**PS 20:1_18:1**

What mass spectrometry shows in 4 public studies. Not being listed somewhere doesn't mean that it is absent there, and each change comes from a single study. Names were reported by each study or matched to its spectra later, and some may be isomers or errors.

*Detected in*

• U2OS cells (Homo sapiens) — 1 study
• RCC4 cells (Homo sapiens) — 1 study
• dorsolateral prefrontal cortex (Homo sapiens) — 1 study
• lung (Rattus norvegicus) — 1 study